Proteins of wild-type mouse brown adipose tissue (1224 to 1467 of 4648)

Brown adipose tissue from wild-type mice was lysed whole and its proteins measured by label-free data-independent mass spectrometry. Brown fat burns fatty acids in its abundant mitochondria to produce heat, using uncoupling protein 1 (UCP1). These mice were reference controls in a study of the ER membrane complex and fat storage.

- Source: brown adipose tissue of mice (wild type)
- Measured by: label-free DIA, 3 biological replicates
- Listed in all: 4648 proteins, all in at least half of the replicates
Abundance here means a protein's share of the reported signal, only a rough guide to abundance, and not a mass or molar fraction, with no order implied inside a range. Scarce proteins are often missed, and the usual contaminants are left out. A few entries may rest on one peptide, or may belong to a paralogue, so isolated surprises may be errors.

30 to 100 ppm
- Abcb9 (ABC-type oligopeptide transporter ABCB9)
- Abhd12 (Lysophosphatidylserine lipase ABHD12)
- Acot7 (Cytosolic acyl coenzyme A thioester hydrolase)
- Acox1 (Peroxisomal acyl-coenzyme A oxidase 1)
- Actn1/Actn2 (Alpha-actinin-1)
- Actr1b (Beta-centractin)
- Acyp1 (Acylphosphatase-1)
- Adprh (ADP-ribosylhydrolase ARH1)
- Afdn (Afadin)
- Akt2 (RAC-beta serine/threonine-protein kinase)
- Amacr (Alpha-methylacyl-CoA racemase)
- Ank2/Afg3l2 (Ankyrin-2)
- Ap2a1/Ap2a2 (AP-2 complex subunit alpha-1)
- Ap2a2 (AP-2 complex subunit alpha-2)
- Ap2m1 (AP-2 complex subunit mu)
- Apip (Methylthioribulose-1-phosphate dehydratase)
- Arf6 (ADP-ribosylation factor 6)
- Armc1 (Armadillo repeat-containing protein 1)
- Arpc1b (Actin-related protein 2/3 complex subunit 1B)
- Asl (Argininosuccinate lyase)
- Aspg (60 kDa lysophospholipase)
- Atad1 (Outer mitochondrial transmembrane helix translocase)
- Atic (Bifunctional purine biosynthesis protein ATIC)
- Atl3 (Atlastin-3)
- Atox1 (Copper transport protein ATOX1)
- Atp1b1 (Sodium/potassium-transporting ATPase subunit beta-1)
- Atp2a3/Atp2a1 (Sarcoplasmic/endoplasmic reticulum calcium ATPase 3)
- Atp6v1e1 (V-type proton ATPase subunit E 1)
- Babam2 (BRISC and BRCA1-A complex member 2)
- Blmh (Bleomycin hydrolase)
- Btf3l4 (Transcription factor BTF3 homolog 4)
- C5 (Complement C5)
- Ca1 (Carbonic anhydrase 1)
- Cacybp (Calcyclin-binding protein)
- Cap1 (Adenylyl cyclase-associated protein 1)
- Casq1 (Calsequestrin-1)
- Cd47 (Leukocyte surface antigen CD47)
- Cd59a (CD59A glycoprotein)
- Cdc37 (Hsp90 co-chaperone Cdc37)
- Cdk5/Cdk6/Cdk17/… (Cyclin-dependent kinase 5)
- Cebpb (CCAAT/enhancer-binding protein beta)
- Cfh (Complement factor H)
- Cisd2 (CDGSH iron-sulfur domain-containing protein 2)
- Cnbp (CCHC-type zinc finger nucleic acid binding protein)
- Coa3 (Cytochrome c oxidase assembly factor 3 homolog, mitochondrial)
- Copb2 (Coatomer subunit beta')
- Cpne1 (Copine-1)
- Crk (Adapter molecule crk)
- Ctnna1 (Catenin alpha-1)
- Ctsf (Cathepsin F)
- Cyfip2/Cyfip1 (Cytoplasmic FMR1-interacting protein 2)
- Dap3 (Small ribosomal subunit protein mS29)
- Ddhd2 (Triacylglycerol hydrolase DDHD2)
- Dhrs11 (Dehydrogenase/reductase SDR family member 11)
- Dmac1 (Distal membrane-arm assembly complex protein 1)
- Dnaja2 (DnaJ homolog subfamily A member 2)
- Dpt (Dermatopontin)
- Ehhadh (Peroxisomal bifunctional enzyme)
- Eif2a (Eukaryotic translation initiation factor 2A)
- Eif3a (Eukaryotic translation initiation factor 3 subunit A)
- Eif3d (Eukaryotic translation initiation factor 3 subunit D)
- Eif3e (Eukaryotic translation initiation factor 3 subunit E)
- Eif3j1/Eif3j2 (Eukaryotic translation initiation factor 3 subunit J-A)
- Eif3k (Eukaryotic translation initiation factor 3 subunit K)
- Eif4e (Eukaryotic translation initiation factor 4E)
- Elob (Elongin-B)
- Eloc (Elongin-C)
- Emc2 (ER membrane protein complex subunit 2)
- Emc7 (Endoplasmic reticulum membrane protein complex subunit 7)
- Entpd1 (Ectonucleoside triphosphate diphosphohydrolase 1)
- Entpd5 (Ectonucleoside triphosphate diphosphohydrolase 5)
- Erlin2 (Erlin-2)
- Erp29 (Endoplasmic reticulum resident protein 29)
- Etf1 (Eukaryotic peptide chain release factor subunit 1)
- Ewsr1 (RNA-binding protein EWS)
- Farsa (Phenylalanine--tRNA ligase alpha subunit)
- Farsb (Phenylalanine--tRNA ligase beta subunit)
- Fitm2 (Acyl-coenzyme A diphosphatase FITM2)
- Flnb (Filamin-B)
- Fmr1/Fxr1/Fxr2 (Fragile X messenger ribonucleoprotein 1)
- Fn1 (Fibronectin)
- Fundc2 (FUN14 domain-containing protein 2)
- Gmpr2/Gmpr (GMP reductase 2)
- Gnai3 (Guanine nucleotide-binding protein G(i) subunit alpha-3)
- Hacd2 (Very-long-chain (3R)-3-hydroxyacyl-CoA dehydratase 2)
- Hacd3 (Very-long-chain (3R)-3-hydroxyacyl-CoA dehydratase 3)
- Hars1/Hars2 (Histidine--tRNA ligase, cytoplasmic)
- Hbb-b2 (Hemoglobin subunit beta-2)
- Hdac1/Hdac2 (Histone deacetylase 1)
- Hk1 (Hexokinase-1)
- Hmox2 (Heme oxygenase 2)
- Hnrnpul2 (Heterogeneous nuclear ribonucleoprotein U-like protein 2)
- Hspa12b (Heat shock 70 kDa protein 12B)
- Igkc (Immunoglobulin kappa constant)
- Impa2 (Inositol monophosphatase 2)
- Itga1 (Integrin alpha-1)
- Itpr2 (Inositol 1,4,5-trisphosphate-gated calcium channel ITPR2)
- Kars1 (Lysine--tRNA ligase)
- Kctd12 (BTB/POZ domain-containing protein KCTD12)
- Kdm1a (Lysine-specific histone demethylase 1A)
- Lama2 (Laminin subunit alpha-2)
- Lamp2 (Lysosome-associated membrane glycoprotein 2)
- Larp4 (La-related protein 4)
- Lgals12 (Galectin-12)
- Lin7c (Protein lin-7 homolog C)
- Lmf1 (Lipase maturation factor 1)
- Lyrm7 (Complex III assembly factor LYRM7)
- M6pr (Cation-dependent mannose-6-phosphate receptor)
- Maip1 (m-AAA protease-interacting protein 1, mitochondrial)
- Map2k1/Map2k2 (Dual specificity mitogen-activated protein kinase kinase 1)
- Mapk1/Mapk3 (Mitogen-activated protein kinase 1)
- Mapk12/Mapk14/Mapk9 (Mitogen-activated protein kinase 12)
- Mapt (Microtubule-associated protein tau)
- Mat2a (S-adenosylmethionine synthase isoform type-2)
- Mat2b (Methionine adenosyltransferase 2 subunit beta)
- Matr3 (Matrin-3)
- Mbnl2/Mbnl1 (Muscleblind-like protein 2)
- Mcts1 (Malignant T-cell-amplified sequence 1)
- Me3 (NADP-dependent malic enzyme, mitochondrial)
- Mipep (Mitochondrial intermediate peptidase)
- Mix23 (Protein MIX23)
- Mpp1 (55 kDa erythrocyte membrane protein)
- Mrpl13 (Large ribosomal subunit protein uL13m)
- Mrpl14 (Large ribosomal subunit protein uL14m)
- Mrpl16 (Large ribosomal subunit protein uL16m)
- Mrpl17 (Large ribosomal subunit protein bL17m)
- Mrpl19 (Large ribosomal subunit protein bL19m)
- Mrpl2 (Large ribosomal subunit protein uL2m)
- Mrpl21 (Large ribosomal subunit protein bL21m)
- Mrpl23 (Large ribosomal subunit protein uL23m)
- Mrpl28 (Large ribosomal subunit protein bL28m)
- Mrpl39 (Large ribosomal subunit protein mL39)
- Mrpl43 (Large ribosomal subunit protein mL43)
- Mrpl45 (Large ribosomal subunit protein mL45)
- Mrpl53 (Large ribosomal subunit protein mL53)
- Mrpl55 (Large ribosomal subunit protein mL55)
- Mrpl9 (Large ribosomal subunit protein bL9m)
- Mrps16 (Small ribosomal subunit protein bS16m)
- Mrps22 (Small ribosomal subunit protein mS22)
- Mrps25 (Small ribosomal subunit protein mS25)
- Mrps33 (Small ribosomal subunit protein mS33)
- Mrps35 (Small ribosomal subunit protein mS35)
- Mrrf (Ribosome-recycling factor, mitochondrial)
- Mtfr1l (Mitochondrial fission regulator 1-like)
- Mthfd1 (C-1-tetrahydrofolate synthase, cytoplasmic)
- Myh1 (Myosin-1)
- Myl9 (Myosin regulatory light polypeptide 9)
- Nars1 (Asparagine--tRNA ligase, cytoplasmic)
- Ndrg1 (Protein NDRG1)
- Ndufaf3 (NADH dehydrogenase [ubiquinone] 1 alpha subcomplex assembly factor 3)
- Nedd8 (Ubiquitin-like protein NEDD8)
- Nfs1 (Cysteine desulfurase)
- Nit1 (Deaminated glutathione amidase)
- Nomo1 (BOS complex subunit NOMO1)
- Nras/Kras (GTPase NRas)
- Nsfl1c (NSFL1 cofactor p47)
- Nubpl (Iron-sulfur cluster transfer protein NUBPL)
- Nucb1 (Nucleobindin-1)
- Nudt7 (Peroxisomal coenzyme A diphosphatase NUDT7)
- Ostf1 (Osteoclast-stimulating factor 1)
- Paics (Bifunctional phosphoribosylaminoimidazole carboxylase/phosphoribosylaminoimidazole succinocarboxamide synthetase)
- Parl (Presenilin-associated rhomboid-like protein, mitochondrial)
- Pcbd2 (Pterin-4-alpha-carbinolamine dehydratase 2)
- Pcyt1a (Choline-phosphate cytidylyltransferase A)
- Pdap1 (28 kDa heat- and acid-stable phosphoprotein)
- Pdcd6ip (Programmed cell death 6-interacting protein)
- Pdia4 (Protein disulfide-isomerase A4)
- Pdpr (Pyruvate dehydrogenase phosphatase regulatory subunit, mitochondrial)
- Pgm2 (Phosphopentomutase)
- Pgrmc1 (Membrane-associated progesterone receptor component 1)
- Phospho1 (Phosphoethanolamine/phosphocholine phosphatase)
- Plg (Plasminogen)
- Ppcs (Phosphopantothenate--cysteine ligase)
- Ppm1a (Protein phosphatase 1A)
- Ppp2ca (Serine/threonine-protein phosphatase 2A catalytic subunit alpha isoform)
- Prkacb (cAMP-dependent protein kinase catalytic subunit beta)
- Prps2/Prps1 (Ribose-phosphate pyrophosphokinase 2)
- Prx (Periaxin)
- Psmb5 (Proteasome subunit beta type-5)
- Psmc3 (26S proteasome regulatory subunit 6A)
- Psmc6 (26S proteasome regulatory subunit 10B)
- Psmd1 (26S proteasome non-ATPase regulatory subunit 1)
- Psmd11 (26S proteasome non-ATPase regulatory subunit 11)
- Psmd12 (26S proteasome non-ATPase regulatory subunit 12)
- Psmd14 (26S proteasome non-ATPase regulatory subunit 14)
- Psmd3 (26S proteasome non-ATPase regulatory subunit 3)
- Psmd4 (26S proteasome non-ATPase regulatory subunit 4)
- Psmd8 (26S proteasome non-ATPase regulatory subunit 8)
- Psph (Phosphoserine phosphatase)
- Purb (Transcriptional regulator protein Pur-beta)
- Pycr2 (Pyrroline-5-carboxylate reductase 2)
- Pycr3 (Pyrroline-5-carboxylate reductase 3)
- Rbbp4/Rbbp7 (Histone-binding protein RBBP4)
- Rbm3 (RNA-binding protein 3)
- Rpl39 (Large ribosomal subunit protein eL39)
- Rplp2 (Large ribosomal subunit protein P2)
- Rps29 (Small ribosomal subunit protein uS14)
- Sars1 (Serine--tRNA ligase, cytoplasmic)
- Sec11a (Signal peptidase complex catalytic subunit SEC11A)
- Sec31a (Protein transport protein Sec31A)
- Serhl (Serine hydrolase-like protein)
- Sgpl1 (Sphingosine-1-phosphate lyase 1)
- Sirt2 (NAD-dependent protein deacetylase sirtuin-2)
- Slc22a3 (Solute carrier family 22 member 3)
- Slc25a10 (Mitochondrial dicarboxylate carrier)
- Slc27a2 (Long-chain fatty acid transport protein 2)
- Smim20 (Small integral membrane protein 20)
- Snrnp200 (U5 small nuclear ribonucleoprotein 200 kDa helicase)
- Snrpb/Snrpn (Small nuclear ribonucleoprotein-associated protein B)
- Snrpg (Small nuclear ribonucleoprotein G)
- Snx2/Snx1 (Sorting nexin-2)
- Ssbp1 (Single-stranded DNA-binding protein, mitochondrial)
- Ssr4 (Translocon-associated protein subunit delta)
- Strap (Serine-threonine kinase receptor-associated protein)
- Stt3a/Stt3b (Dolichyl-diphosphooligosaccharide--protein glycosyltransferase subunit STT3A)
- Stt3b (Dolichyl-diphosphooligosaccharide--protein glycosyltransferase subunit STT3B)
- Sub1 (Activated RNA polymerase II transcriptional coactivator p15)
- Surf1 (Surfeit locus protein 1)
- Tardbp (TAR DNA-binding protein 43)
- Tbca (Tubulin-specific chaperone A)
- Timm22 (Mitochondrial import inner membrane translocase subunit Tim22)
- Timm29 (Mitochondrial import inner membrane translocase subunit Tim29)
- Timmdc1 (Complex I assembly factor TIMMDC1, mitochondrial)
- Tinagl1 (Tubulointerstitial nephritis antigen-like)
- Tmed2 (Transmembrane emp24 domain-containing protein 2)
- Tmem70 (Transmembrane protein 70, mitochondrial)
- Tmx2 (Thioredoxin-related transmembrane protein 2)
- Tnnt3 (Troponin T, fast skeletal muscle)
- Tollip (Toll-interacting protein)
- Tomm22 (Mitochondrial import receptor subunit TOM22 homolog)
- Tpp1 (Tripeptidyl-peptidase 1)
- Tra2b (Transformer-2 protein homolog beta)
- Trappc3 (Trafficking protein particle complex subunit 3)
- Txndc12 (Thioredoxin domain-containing protein 12)
- Txndc17 (Thioredoxin domain-containing protein 17)
- Txnl1 (Thioredoxin-like protein 1)
- Txnrd1 (Thioredoxin reductase 1, cytoplasmic)
- Uba6 (Ubiquitin-like modifier-activating enzyme 6)
- Ube2m (NEDD8-conjugating enzyme Ubc12)
- Usp14 (Ubiquitin carboxyl-terminal hydrolase 14)
- Vkorc1 (Vitamin K epoxide reductase complex subunit 1)
- Vps4b/Vps4a (Vacuolar protein sorting-associated protein 4B)
- Vta1 (Vacuolar protein sorting-associated protein VTA1 homolog)
- Yars2 (Tyrosine--tRNA ligase, mitochondrial)